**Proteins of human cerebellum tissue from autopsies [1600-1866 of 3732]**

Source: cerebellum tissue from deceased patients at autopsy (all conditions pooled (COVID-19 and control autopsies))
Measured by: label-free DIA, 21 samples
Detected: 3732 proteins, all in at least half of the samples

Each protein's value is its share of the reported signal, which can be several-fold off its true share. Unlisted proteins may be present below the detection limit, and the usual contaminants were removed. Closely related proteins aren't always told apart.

1600. COL3A1: 53 ppm
1601. MPST: 53 ppm
1602. POR: 53 ppm
1603. GPHN: 53 ppm
1604. PGAM5: 53 ppm
1605. TRIM3: 53 ppm
1606. ANP32B: 53 ppm
1607. RAB8A: 53 ppm
1608. BCAS3: 53 ppm
1609. TRAPPC5: 53 ppm
1610. WDR48: 53 ppm
1611. RPS17: 53 ppm
1612. SYNCRIP: 53 ppm
1613. NFIA: 52 ppm
1614. RAD23B: 52 ppm
1615. DAD1: 52 ppm
1616. TBCD: 52 ppm
1617. UQCRB: 52 ppm
1618. USP9X: 52 ppm
1619. ATP5IF1: 52 ppm
1620. TMEM9: 52 ppm
1621. RARS1: 52 ppm
1622. TOMM40: 52 ppm
1623. GPRC5B: 52 ppm
1624. RBM8A: 52 ppm
1625. FGF1: 52 ppm
1626. TIA1/TIAL1: 52 ppm
1627. ADAM10: 52 ppm
1628. AGPAT5: 52 ppm
1629. CAV1: 51 ppm
1630. RRAGA: 51 ppm
1631. INPP4A: 51 ppm
1632. TIAM1: 51 ppm
1633. ISOC1: 51 ppm
1634. NDUFA8: 51 ppm
1635. MYH14: 51 ppm
1636. SART3: 51 ppm
1637. KIFBP: 51 ppm
1638. ARCN1: 51 ppm
1639. PPP2R5D: 51 ppm
1640. RAB33B: 51 ppm
1641. MPP3: 51 ppm
1642. LNPEP: 51 ppm
1643. BZW1: 51 ppm
1644. PSMC6: 51 ppm
1645. NCSTN: 50 ppm
1646. ERC2/ERC1: 50 ppm
1647. TWF1: 50 ppm
1648. ATAT1: 50 ppm
1649. SMPDL3B: 50 ppm
1650. PSME1: 50 ppm
1651. RPS28: 50 ppm
1652. TP53I11: 50 ppm
1653. PANK4: 50 ppm
1654. RAP1GAP2: 50 ppm
1655. WDR13: 50 ppm
1656. DMXL2: 50 ppm
1657. PPP2R2D: 49 ppm
1658. FTO: 49 ppm
1659. HSD17B8: 49 ppm
1660. NFS1: 49 ppm
1661. EEA1: 49 ppm
1662. SMC3: 49 ppm
1663. EPS15L1: 49 ppm
1664. ERP29: 49 ppm
1665. ATAD3B/ATAD3A: 49 ppm
1666. SERPINB9: 49 ppm
1667. FABP1: 49 ppm
1668. TCERG1: 49 ppm
1669. GLTP: 49 ppm
1670. PRPF8: 49 ppm
1671. SCAMP1: 49 ppm
1672. EIF3H: 48 ppm
1673. ILKAP: 48 ppm
1674. OAT: 48 ppm
1675. ACAD9: 48 ppm
1676. LCMT1: 48 ppm
1677. DIP2A/DIP2B: 48 ppm
1678. CSTF3: 48 ppm
1679. QNG1: 48 ppm
1680. AGO1: 48 ppm
1681. SSRP1: 48 ppm
1682. WASF3: 48 ppm
1683. SF3A3: 48 ppm
1684. RAPGEF4: 48 ppm
1685. GPRIN1: 48 ppm
1686. SRRM1: 48 ppm
1687. IGHG3: 48 ppm
1688. GC: 47 ppm
1689. GAS7: 47 ppm
1690. ENAH: 47 ppm
1691. PCNA: 47 ppm
1692. MYO1D: 47 ppm
1693. PREX1: 47 ppm
1694. SEC62: 47 ppm
1695. MFSD6: 47 ppm
1696. PPP2CA: 47 ppm
1697. SNRPB: 47 ppm
1698. SEC61A1: 47 ppm
1699. SELENOH: 47 ppm
1700. BRSK2: 47 ppm
1701. KCNA2/KCNA1: 47 ppm
1702. CTNNA3: 47 ppm
1703. RBKS: 47 ppm
1704. MT-ND5: 47 ppm
1705. GSPT1/GSPT2: 47 ppm
1706. XPOT: 47 ppm
1707. PIP5K1C: 47 ppm
1708. CPT1A: 47 ppm
1709. GRIN1: 47 ppm
1710. TLN1: 47 ppm
1711. NOMO1: 47 ppm
1712. SDR39U1: 47 ppm
1713. EIF2S3: 47 ppm
1714. PSMD14: 47 ppm
1715. PDAP1: 47 ppm
1716. SCN1B: 47 ppm
1717. LASP1: 47 ppm
1718. ALDH3A2: 47 ppm
1719. LAMB2: 46 ppm
1720. SNRPF: 46 ppm
1721. EMC1: 46 ppm
1722. HNRNPF: 46 ppm
1723. PDK2: 46 ppm
1724. LGALS3BP: 46 ppm
1725. MCCC2: 46 ppm
1726. ARL3: 46 ppm
1727. GABBR1: 46 ppm
1728. GATM: 46 ppm
1729. DTYMK: 46 ppm
1730. MT-CYB: 46 ppm
1731. CBX3: 46 ppm
1732. MGLL: 46 ppm
1733. ACTN1: 46 ppm
1734. DBI: 46 ppm
1735. WDR82: 46 ppm
1736. GIT1: 46 ppm
1737. SRC: 46 ppm
1738. CACNG2: 46 ppm
1739. CHMP1B: 46 ppm
1740. DNAJB1: 46 ppm
1741. ARHGEF6: 46 ppm
1742. PNPT1: 45 ppm
1743. TXNDC17: 45 ppm
1744. COX20: 45 ppm
1745. HYCC2: 45 ppm
1746. SF3A1: 45 ppm
1747. NCEH1: 45 ppm
1748. LGI4: 45 ppm
1749. EPN1: 45 ppm
1750. STAT1: 45 ppm
1751. BAIAP2: 45 ppm
1752. UFD1: 45 ppm
1753. TTYH3: 45 ppm
1754. ABLIM1: 45 ppm
1755. SETD7: 45 ppm
1756. PRKAG1: 45 ppm
1757. EHD2: 45 ppm
1758. NACA: 45 ppm
1759. SEZ6L2: 45 ppm
1760. ABCB7: 45 ppm
1761. AGL: 45 ppm
1762. ITGAV: 45 ppm
1763. UBE2O: 45 ppm
1764. AK2: 45 ppm
1765. ADH1B/ADH1A: 45 ppm
1766. UBA3: 45 ppm
1767. ATXN10: 45 ppm
1768. MTDH: 45 ppm
1769. IST1: 45 ppm
1770. GBE1: 44 ppm
1771. SLC41A3: 44 ppm
1772. H1-2: 44 ppm
1773. MAP7D1: 44 ppm
1774. LGALS3: 44 ppm
1775. DDT: 44 ppm
1776. FRRS1L: 44 ppm
1777. EMC2: 44 ppm
1778. ACOT1: 44 ppm
1779. ABLIM2: 44 ppm
1780. CAT: 44 ppm
1781. ITIH4: 44 ppm
1782. FECH: 44 ppm
1783. GNPDA2: 44 ppm
1784. GMPR2: 44 ppm
1785. GPD1: 44 ppm
1786. POLR2E: 44 ppm
1787. SPRYD4: 44 ppm
1788. CDH2: 43 ppm
1789. THRAP3: 43 ppm
1790. PTGR3: 43 ppm
1791. ETFDH: 43 ppm
1792. PITPNM1: 43 ppm
1793. COL18A1: 43 ppm
1794. TIAL1: 43 ppm
1795. EPM2AIP1: 43 ppm
1796. RAB23: 43 ppm
1797. GSTT1: 43 ppm
1798. PLXNB2: 43 ppm
1799. SNX6: 43 ppm
1800. IPO5: 43 ppm
1801. PDE1B: 43 ppm
1802. CSNK2A2: 43 ppm
1803. VAPB: 43 ppm
1804. FSD1L: 43 ppm
1805. BAX: 43 ppm
1806. PSMC2: 43 ppm
1807. HECTD4: 42 ppm
1808. RAB3GAP2: 42 ppm
1809. PABPN1: 42 ppm
1810. PPOX: 42 ppm
1811. C2CD5: 42 ppm
1812. APOOL: 42 ppm
1813. ADO: 42 ppm
1814. AQP1: 42 ppm
1815. SCAMP3: 42 ppm
1816. STX7: 42 ppm
1817. ZNF512: 42 ppm
1818. RCC2: 42 ppm
1819. SNTB1: 42 ppm
1820. RPS21: 42 ppm
1821. RANBP3: 42 ppm
1822. NAXD: 42 ppm
1823. PLCB3: 42 ppm
1824. RGS20: 42 ppm
1825. AMER2: 42 ppm
1826. PDCD10: 42 ppm
1827. CCAR1: 42 ppm
1828. EFTUD2: 42 ppm
1829. PRKCE: 42 ppm
1830. TWF2: 42 ppm
1831. PTEN: 42 ppm
1832. ECI1: 41 ppm
1833. MAP6D1: 41 ppm
1834. SUPT16H: 41 ppm
1835. COPZ1: 41 ppm
1836. NUP210: 41 ppm
1837. APBB1: 41 ppm
1838. HEBP2: 41 ppm
1839. ZFR: 41 ppm
1840. SEC61B: 41 ppm
1841. MPP7: 41 ppm
1842. NRXN1: 41 ppm
1843. NIPSNAP3A: 41 ppm
1844. PCNP: 41 ppm
1845. SMARCC2: 41 ppm
1846. SLC17A6: 41 ppm
1847. SLC4A8/SLC4A10: 41 ppm
1848. SLC25A1: 41 ppm
1849. AP3S1: 41 ppm
1850. OLFM3: 41 ppm
1851. AHNAK: 41 ppm
1852. CLPTM1: 41 ppm
1853. LGI3: 41 ppm
1854. MYL12B/MYL12A: 41 ppm
1855. SPTBN4: 41 ppm
1856. NANS: 41 ppm
1857. GSK3B: 41 ppm
1858. ATAD1: 41 ppm
1859. NUDCD2: 41 ppm
1860. IARS1: 41 ppm
1861. ANXA3: 41 ppm
1862. COQ9: 40 ppm
1863. TRIM72: 40 ppm
1864. ETHE1: 40 ppm
1865. CYFIP1: 40 ppm
1866. UNC13C: 40 ppm